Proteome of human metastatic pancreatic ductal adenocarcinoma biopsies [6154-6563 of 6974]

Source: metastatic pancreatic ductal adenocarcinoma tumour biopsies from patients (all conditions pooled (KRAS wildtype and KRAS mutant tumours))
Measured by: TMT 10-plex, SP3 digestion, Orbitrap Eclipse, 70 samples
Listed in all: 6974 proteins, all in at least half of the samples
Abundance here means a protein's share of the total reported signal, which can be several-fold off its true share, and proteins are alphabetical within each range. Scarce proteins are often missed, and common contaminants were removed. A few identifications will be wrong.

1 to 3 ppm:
Lysosomal cobalamin transporter ABCD4 (ABCD4); ABI gene family member 3 (ABI3); Acyl-CoA-binding domain-containing protein 6 (ACBD6); Peroxisomal succinyl-coenzyme A thioesterase (ACOT4); ADAMTS-like protein 2 (ADAMTSL2); ADAMTS-like protein 4 (ADAMTSL4); Alpha-fetoprotein (AFP); Allograft inflammatory factor 1 (AIF1); A-kinase anchor protein 10, mitochondrial (AKAP10); UDP-N-acetylglucosamine transferase subunit ALG14 (ALG14); N-acetylglucosamine-6-phosphate deacetylase (AMDHD2); Anaphase-promoting complex subunit 2 (ANAPC2); Mineralization regulator ANKH (ANKH); AP-1 complex subunit sigma-1A (AP1S1); Gamma-secretase subunit APH-1A (APH1A); Apolipoprotein C-II (APOC2); Cotranscriptional regulator ARB2A (ARB2A); Brefeldin A-inhibited guanine nucleotide-exchange protein 3 (ARFGEF3).
Rho guanine nucleotide exchange factor 17 (ARHGEF17); LisH domain-containing protein ARMC9 (ARMC9); Aryl hydrocarbon receptor nuclear translocator (ARNT); cAMP-regulated phosphoprotein 19 (ARPP19); 60 kDa lysophospholipase (ASPG); Autophagy-related protein 13 (ATG13); Cysteine protease ATG4B (ATG4B); Autophagy protein 5 (ATG5); Atlastin-1 (ATL1); Sodium/potassium-transporting ATPase subunit alpha-2 (ATP1A2); Galactosylgalactosylxylosylprotein 3-beta-glucuronosyltransferase 3 (B3GAT3); Breast cancer anti-estrogen resistance protein 3 (BCAR3); Bcl-2-like protein 1 (BCL2L1); Protein bicaudal C homolog 1 (BICC1); BICD family-like cargo adapter 2 (BICDL2); BCL2/adenovirus E1B 19 kDa protein-interacting protein 3 (BNIP3); BolA-like protein 3 (BOLA3); Serine/threonine-protein kinase B-raf (BRAF).
Protein C10 (C12orf57); Glycoprotein-N-acetylgalactosamine 3-beta-galactosyltransferase 1 (C1GALT1); Phospholipid transfer protein C2CD2L (C2CD2L); Uncharacterized protein C6orf47 (C6orf47); UPF0488 protein C8orf33 (C8orf33); UPF0598 protein C8orf82 (C8orf82); Carbonic anhydrase 12 (CA12); Calcium-dependent secretion activator 2 (CADPS2); Calpain-6 (CAPN6); Calsequestrin-2 (CASQ2); Mitochondrial potassium channel (CCDC51); Coiled-coil domain-containing protein 90B, mitochondrial (CCDC90B); Coiled-coil domain-containing protein 97 (CCDC97); Myeloid cell surface antigen CD33 (CD33); Macrosialin (CD68); Translation initiation factor eIF2 assembly protein (CDC123); Anaphase-promoting complex subunit CDC26 (CDC26); Cadherin-6 (CDH6).
Cyclin-dependent kinase 17 (CDK17); CDK5 regulatory subunit-associated protein 2 (CDK5RAP2); Cyclin-dependent kinase 9 (CDK9); CCAAT/enhancer-binding protein beta (CEBPB); Centrosomal protein of 55 kDa (CEP55); Centrosomal protein of 57 kDa (CEP57); Cholesteryl ester transfer protein (CETP); Cilia- and flagella-associated protein 298 (CFAP298); Complement factor D (CFD); Small ribosomal subunit protein mS37 (CHCHD1); Serine/threonine-protein kinase Chk2 (CHEK2); Chromatin accessibility complex protein 1 (CHRAC1); Chondroitin sulfate synthase 1 (CHSY1); Protein CIP2A (CIP2A); Chymase (CMA1); Cx9C motif-containing protein 4 (CMC4); UMP-CMP kinase 2, mitochondrial (CMPK2); Cap-specific mRNA (nucleoside-2'-O-)-methyltransferase 2 (CMTR2).
CCR4-NOT transcription complex subunit 9 (CNOT9); CB1 cannabinoid receptor-interacting protein 1 (CNRIP1); Ciliary neurotrophic factor receptor subunit alpha (CNTFR); Contactin-1 (CNTN1); Cytochrome c oxidase assembly factor 6 homolog (COA6); Conserved oligomeric Golgi complex subunit 8 (COG8); COMM domain-containing protein 2 (COMMD2); COP9 signalosome complex subunit 7a (COPS7A); Cysteine-rich PDZ-binding protein (CRIPT); Cathepsin K (CTSK); Transmembrane ascorbate-dependent reductase CYB561 (CYB561); CYFIP-related Rac1 interactor A (CYRIA); mRNA-decapping enzyme 1A (DCP1A); Probable ATP-dependent RNA helicase DDX28 (DDX28); Sphingolipid delta(4)-desaturase DES1 (DEGS1); Microprocessor complex subunit DGCR8 (DGCR8); Diacylglycerol kinase theta (DGKQ); Diacylglycerol kinase zeta (DGKZ).
Putative pre-mRNA-splicing factor ATP-dependent RNA helicase DHX32 (DHX32); Probable ATP-dependent RNA helicase DHX35 (DHX35); Dimethyladenosine transferase (DIMT1); Dolichyldiphosphatase 1 (DOLPP1); Dihydropyrimidinase-related protein 4 (DPYSL4); Receptor-binding cancer antigen expressed on SiSo cells (EBAG9); Protein ecdysoneless homolog (ECD); Extracellular matrix protein 2 (ECM2); ER membrane protein complex subunit 4 (EMC4); BRCA2-interacting transcriptional repressor EMSY (EMSY); Cytosolic endo-beta-N-acetylglucosaminidase (ENGASE); Ectonucleoside triphosphate diphosphohydrolase 8 (ENTPD8); E1A-binding protein p400 (EP400); Ergosterol biosynthetic protein 28 homolog (ERG28); 3'-5' exoribonuclease 1 (ERI1); Nuclease EXOG, mitochondrial (EXOG); Exostosin-2 (EXT2); FAS-associated death domain protein (FADD).
Protein FAM110C (FAM110C); Protein FAM185A (FAM185A); Extracellular serine/threonine protein kinase FAM20C (FAM20C); Protein FAM76A (FAM76A); Protein FAM83B (FAM83B); Protein FAM8A1 (FAM8A1); FAST kinase domain-containing protein 5, mitochondrial (FASTKD5); F-box only protein 6 (FBXO6); F-box/WD repeat-containing protein 11 (FBXW11); F-box/WD repeat-containing protein 9 (FBXW9); FLYWCH family member 2 (FLYWCH2); Forkhead box protein K2 (FOXK2); N-acetylgalactosamine-6-sulfatase (GALNS); Growth arrest-specific protein 7 (GAS7); Non-lysosomal glucosylceramidase (GBA2); Guanylate-binding protein 7 (GBP7); Gem-associated protein 6 (GEMIN6); Gem-associated protein 8 (GEMIN8).
mRNA export factor GLE1 (GLE1); Guanine nucleotide-binding protein G(I)/G(S)/G(O) subunit gamma-10 (GNG10); RAB6-interacting golgin (GORAB); G patch domain-containing protein 1 (GPATCH1); Glycerol-3-phosphate dehydrogenase 1-like protein (GPD1L); G-protein coupled receptor family C group 5 member B (GPRC5B); Growth factor receptor-bound protein 10 (GRB10); PTB domain-containing engulfment adapter protein 1 (GULP1); HAUS augmin-like complex subunit 6 (HAUS6); Hemoglobin subunit zeta (HBZ); Histone deacetylase 5 (HDAC5); Haloacid dehalogenase-like hydrolase domain-containing protein 2 (HDHD2); HEAT repeat-containing protein 5A (HEATR5A); Probable E3 ubiquitin-protein ligase HECTD4 (HECTD4); Protein HEG homolog 1 (HEG1); Lymphoid-specific helicase (HELLS); Hemogen (HEMGN); Hepatic and glial cell adhesion molecule (HEPACAM).
Probable E3 ubiquitin-protein ligase HERC1 (HERC1); Hepatocyte growth factor activator serine protease (HGFAC); Adenosine 5'-monophosphoramidase HINT3 (HINT3); Serine protease hepsin (HPN); 3 beta-hydroxysteroid dehydrogenase type 7 (HSD3B7); Heat shock factor protein 1 (HSF1); Hsp70-binding protein 1 (HSPBP1); Immunoglobulin heavy variable 3-73 (IGHV3-73); Probable non-functional immunoglobulin heavy variable 7-81 (IGHV7-81); DNA-binding protein Ikaros (IKZF1); Interleukin-33 (IL33); Innate immunity activator protein (INAVA); INO80 complex subunit B (INO80B); INO80 complex subunit E (INO80E); Integrator complex subunit 10 (INTS10); Integrator complex subunit 4 (INTS4); Integrator complex subunit 6 (INTS6); Integrator complex subunit 7 (INTS7).
Integrator complex subunit 9 (INTS9); Inositol 1,4,5-triphosphate receptor associated 2 (IRAG2); Involucrin (IVL); Iodotyrosine deiodinase 1 (IYD); Tyrosine-protein kinase JAK2 (JAK2); Junctional cadherin 5-associated protein (JCAD); Kalirin (KALRN); Katanin p80 WD40 repeat-containing subunit B1 (KATNB1); Kin of IRRE-like protein 1 (KIRREL1); Kelch-like protein 36 (KLHL36); Kallikrein-6 (KLK6); Histone-lysine N-methyltransferase 2D (KMT2D); LanC-like protein 2 (LANCL2); Serine/threonine-protein kinase LATS1 (LATS1); LIM domain-binding protein 3 (LDB3); VIP36-like protein (LMAN2L); Lipase maturation factor 1 (LMF1); Protein-lysine 6-oxidase (LOX).
Lysyl oxidase homolog 1 (LOXL1); Phosphatidate phosphatase LPIN3 (LPIN3); Leucine-rich repeat and calponin homology domain-containing protein 1 (LRCH1); Ligand-dependent nuclear receptor-interacting factor 1 (LRIF1); Leukotriene B4 receptor 1 (LTB4R); LysM and putative peptidoglycan-binding domain-containing protein 2 (LYSMD2); Leucine zipper putative tumor suppressor 1 (LZTS1); Leucine zipper putative tumor suppressor 2 (LZTS2); Metastasis-associated in colon cancer protein 1 (MACC1); Transcription factor MafK (MAFK); Melanoma-associated antigen D1 (MAGED1); Microtubule-associated protein RP/EB family member 3 (MAPRE3); Colorectal mutant cancer protein (MCC); Multiple coagulation factor deficiency protein 2 (MCFD2); Microspherule protein 1 (MCRS1); Mediator of RNA polymerase II transcription subunit 12 (MED12); Menin (MEN1); Major facilitator superfamily domain-containing protein 6 (MFSD6).
Alpha-1,3-mannosyl-glycoprotein 4-beta-N-acetylglucosaminyltransferase B (MGAT4B); Mitochondrial genome maintenance exonuclease 1 (MGME1); Matrix Gla protein (MGP); Ubiquitin carboxyl-terminal hydrolase MINDY-1 (MINDY1); Ubiquitin carboxyl-terminal hydrolase MINDY-3 (MINDY3); Multiple inositol polyphosphate phosphatase 1 (MINPP1); Muskelin (MKLN1); E3 ubiquitin-protein ligase makorin-1 (MKRN1); Target of rapamycin complex subunit LST8 (MLST8); CDK-activating kinase assembly factor MAT1 (MNAT1); M-phase phosphoprotein 6 (MPHOSPH6); Large ribosomal subunit protein mL37 (MRPL37); Large ribosomal subunit protein mL52 (MRPL52); Small ribosomal subunit protein uS14m (MRPS14); Small ribosomal subunit protein bS21m (MRPS21); Mitochondrial fission process protein 1 (MTFP1); Phosphatidylinositol-3,5-bisphosphate 3-phosphatase MTMR3 (MTMR3); 5-taurinomethyluridine-[tRNA] synthase subunit MTO1, mitochondrial (MTO1).
Peptide chain release factor 1, mitochondrial (MTRF1); Myosin light chain 4 (MYL4); Myosin light chain 6B (MYL6B); Neuron navigator 2 (NAV2); Nuclear receptor coactivator 3 (NCOA3); NADH dehydrogenase [ubiquinone] 1 beta subcomplex subunit 5, mitochondrial (NDUFB5); NADH dehydrogenase [ubiquinone] 1 beta subcomplex subunit 7 (NDUFB7); Nectin-3 (NECTIN3); Neogenin (NEO1); Nucleolus and neural progenitor protein (NEPRO); Nuclear factor related to kappa-B-binding protein (NFRKB); Nuclear transcription factor Y subunit alpha (NFYA); NF-kappa-B-activating protein (NKAP); Nucleolar protein 3 (NOL3); 5-cytosine rRNA methyltransferase NSUN4 (NSUN4); N-terminal Xaa-Pro-Lys N-methyltransferase 1 (NTMT1); Prolyl 3-hydroxylase OGFOD1 (OGFOD1); 2-oxoglutarate and iron-dependent oxygenase domain-containing protein 2 (OGFOD2).
2-oxoglutarate and iron-dependent oxygenase domain-containing protein 3 (OGFOD3); Origin recognition complex subunit 3 (ORC3); Mitochondrial inner membrane protein OXA1L (OXA1L); Protein-arginine deiminase type-1 (PADI1); Poly [ADP-ribose] polymerase 2 (PARP2); Protocadherin gamma-C3 (PCDHGC3); cGMP-inhibited 3',5'-cyclic phosphodiesterase 3A (PDE3A); cGMP-specific 3',5'-cyclic phosphodiesterase (PDE5A); Retinal rod rhodopsin-sensitive cGMP 3',5'-cyclic phosphodiesterase subunit delta (PDE6D); Inactive tyrosine-protein kinase PEAK1 (PEAK1); Phosphoglycerate kinase 2 (PGK2); Pyroglutamyl-peptidase 1 (PGPEP1); PHD finger protein 23 (PHF23); Histone lysine demethylase PHF8 (PHF8); Pleckstrin homology-like domain family A member 1 (PHLDA1); Phytanoyl-CoA dioxygenase domain-containing protein 1 (PHYHD1); Phosphatidylinositol 4-kinase type 2-beta (PI4K2B); PIH1 domain-containing protein 1 (PIH1D1).
Phosphatidylinositol 4,5-bisphosphate 3-kinase catalytic subunit delta isoform (PIK3CD); 1-phosphatidylinositol 3-phosphate 5-kinase (PIKFYVE); Phosphatidylinositol 4-phosphate 5-kinase type-1 alpha (PIP5K1A); Phosphatidylinositol 4-phosphate 5-kinase type-1 gamma (PIP5K1C); Plakophilin-1 (PKP1); 1-phosphatidylinositol 4,5-bisphosphate phosphodiesterase delta-3 (PLCD3); Phospholipase D2 (PLD2); Plasminogen receptor (KT) (PLGRKT); DNA-directed RNA polymerases I, II, and III subunit RPABC2 (POLR2F); DNA-directed RNA polymerase II subunit RPB9 (POLR2I); Proteasome maturation protein (POMP); Protein phosphatase Mn(2+)-dependent 1K (PPM1K); Protein phosphatase 1 regulatory subunit 37 (PPP1R37); Neurabin-1 (PPP1R9A); Serine/threonine-protein phosphatase 2A catalytic subunit beta isoform (PPP2CB); Pre-mRNA-splicing factor 38B (PRPF38B); Serine protease 23 (PRSS23); Prostaglandin G/H synthase 2 (PTGS2).
Ras-related protein Rab-31 (RAB31); Guanine nucleotide exchange factor for Rab-3A (RAB3IL1); Geranylgeranyl transferase type-2 subunit beta (RABGGTB); Cell cycle checkpoint protein RAD1 (RAD1); Rap1 GTPase-activating protein 2 (RAP1GAP2); Rap guanine nucleotide exchange factor 1 (RAPGEF1); Retinoblastoma-like protein 2 (RBL2); Retinol-binding protein 2 (RBP2); RNA-binding protein with multiple splicing (RBPMS); ATP-dependent DNA helicase Q5 (RECQL5); Transcription factor RelB (RELB); Rhomboid-related protein 4 (RHBDD1); Rho-related GTP-binding protein RhoF (RHOF); Retinaldehyde-binding protein 1 (RLBP1); Ribonuclease H2 subunit C (RNASEH2C); E3 ubiquitin-protein ligase RNF169 (RNF169); E3 ubiquitin-protein ligase RNF220 (RNF220); Ribonuclease P protein subunit p38 (RPP38).
Ribonucleoside-diphosphate reductase subunit M2 (RRM2); Lysine-specific demethylase 9 (RSBN1); Receptor-transporting protein 3 (RTP3); Sterile alpha motif domain-containing protein 1 (SAMD1); SAM domain-containing protein SAMSN-1 (SAMSN1); Histone deacetylase complex subunit SAP30 (SAP30); Protein-associating with the carboxyl-terminal domain of ezrin (SCYL3); Epidermal retinol dehydrogenase 2 (SDR16C5); Thioredoxin reductase-like selenoprotein T (SELENOT); Septin-1 (SEPTIN1); Secretion-regulating guanine nucleotide exchange factor (SERGEF); Serine incorporator 5 (SERINC5); SEC14 domain and spectrin repeat-containing protein 1 (SESTD1); Serine/threonine-protein kinase Sgk3 (SGK3); Endophilin-A3 (SH3GL3); SH3 and multiple ankyrin repeat domains protein 2 (SHANK2); Signal-induced proliferation-associated 1-like protein 3 (SIPA1L3); NAD-dependent protein deacylase sirtuin-6 (SIRT6).
Hepatic sodium/bile acid cotransporter (SLC10A1); Urea transporter 1 (SLC14A1); Solute carrier family 15 member 1 (SLC15A1); Excitatory amino acid transporter 1 (SLC1A3); Sulfate anion transporter 1 (SLC26A1); Sodium-coupled neutral amino acid symporter 1 (SLC38A1); Sodium-coupled neutral amino acid symporter 2 (SLC38A2); Zinc transporter ZIP6 (SLC39A6); Probable RNA polymerase II nuclear localization protein SLC7A6OS (SLC7A6OS); Sodium/hydrogen exchanger 7 (SLC9A7); Sodium/hydrogen exchanger 9 (SLC9A9); Solute carrier organic anion transporter family member 4A1 (SLCO4A1); SWI/SNF-related matrix-associated actin-dependent regulator of chromatin subfamily A containing DEAD/H box 1 (SMARCAD1); Telomerase-binding protein EST1A (SMG6); N-lysine methyltransferase SMYD2 (SMYD2); SNARE-associated protein Snapin (SNAPIN); Sortilin (SORT1); SPRY domain-containing protein 7 (SPRYD7).
Steroid receptor RNA activator 1 (SRA1); Sulfiredoxin-1 (SRXN1); Calcium-responsive transactivator (SS18L1); Soluble scavenger receptor cysteine-rich domain-containing protein SSC5D (SSC5D); StAR-related lipid transfer protein 5 (STARD5); Serine/threonine-protein kinase 25 (STK25); Stonin-1 (STON1); Syntaxin-3 (STX3); STAGA complex 65 subunit gamma (SUPT7L); Surfeit locus protein 2 (SURF2); Synaptotagmin-like protein 2 (SYTL2); KICSTOR complex protein SZT2 (SZT2); Transcription initiation factor TFIID subunit 1 (TAF1); Transcription initiation factor TFIID subunit 5 (TAF5); Transcription initiation factor TFIID subunit 6 (TAF6); Protein TANC2 (TANC2); TRAF family member-associated NF-kappa-B activator (TANK); TBC1 domain family member 8 (TBC1D8).
Transcription factor 7-like 2 (TCF7L2); Tyrosyl-DNA phosphodiesterase 2 (TDP2); Terminal nucleotidyltransferase 4B (TENT4B); Threonine synthase-like 2 (THNSL2); Mitochondrial import inner membrane translocase subunit Tim17-B (TIMM17B); Mitochondrial import inner membrane translocase subunit Tim22 (TIMM22); Transmembrane 7 superfamily member 3 (TM7SF3); Transmembrane protein 101 (TMEM101); Transmembrane protein 115 (TMEM115); Transmembrane protein 160 (TMEM160); Transmembrane protein 161A (TMEM161A); Transmembrane protein 209 (TMEM209); Transmembrane protein 223 (TMEM223); Membralin (TMEM259); Transmembrane protein 51 (TMEM51); DGAT1/2-independent enzyme synthesizing storage lipids (TMEM68); Sigma intracellular receptor 2 (TMEM97); Tenascin-N (TNN).
Transportin-2 (TNPO2); Mitochondrial import receptor subunit TOM40B (TOMM40L); Tumor protein p63-regulated gene 1-like protein (TPRG1L); TraB domain-containing protein (TRABD); TPR and ankyrin repeat-containing protein 1 (TRANK1); Trafficking protein particle complex subunit 3 (TRAPPC3); E3 ubiquitin-protein ligase TRIM41 (TRIM41); E3 ubiquitin-protein ligase TRIM65 (TRIM65); tRNA methyltransferase 10 homolog A (TRMT10A); Tetratricopeptide repeat protein 39B (TTC39B); Tetratricopeptide repeat protein 7B (TTC7B); Twisted gastrulation protein homolog 1 (TWSG1); Thymidylate synthase (TYMS); Peroxisomal leader peptide-processing protease (TYSND1); UbiA prenyltransferase domain-containing protein 1 (UBIAD1); E3 ubiquitin-protein ligase UHRF2 (UHRF2); Protein unc-119 homolog B (UNC119B); Regulator of nonsense transcripts 3A (UPF3A).
Ubiquinol-cytochrome c reductase complex assembly factor 2 (UQCC2); Ubiquinol-cytochrome-c reductase complex assembly factor 3 (UQCC3); Nucleolar pre-ribosomal-associated protein 1 (URB1); Vesicle transport protein USE1 (USE1); Upstream stimulatory factor 1 (USF1); Harmonin (USH1C); Ubiquitin carboxyl-terminal hydrolase 13 (USP13); Ubiquitin carboxyl-terminal hydrolase 32 (USP32); Ubiquitin carboxyl-terminal hydrolase 34 (USP34); Vascular endothelial zinc finger 1 (VEZF1); Vezatin (VEZT); Vacuolar protein sorting-associated protein 33A (VPS33A); Vacuolar protein sorting-associated protein 37A (VPS37A); V-set and immunoglobulin domain-containing protein 4 (VSIG4); tRNA (34-2'-O)-methyltransferase regulator WDR6 (WDR6); WD and tetratricopeptide repeats protein 1 (WDTC1); WD repeat domain phosphoinositide-interacting protein 1 (WIPI1); Protein wntless homolog (WLS).
WW domain-containing oxidoreductase (WWOX); Exportin-4 (XPO4); Protein YIF1B (YIF1B); Protein yippee-like 5 (YPEL5); Zinc finger and BTB domain-containing protein 14 (ZBTB14); Zinc finger and BTB domain-containing protein 7A (ZBTB7A); Zinc finger CCHC domain-containing protein 9 (ZCCHC9); Zinc finger FYVE domain-containing protein 26 (ZFYVE26); Zinc fingers and homeoboxes protein 3 (ZHX3); Zinc finger protein with KRAB and SCAN domains 1 (ZKSCAN1); Zinc finger protein 281 (ZNF281); Zinc finger protein 706 (ZNF706); Zinc finger protein 768 (ZNF768); Box C/D snoRNA protein 1 (ZNHIT6).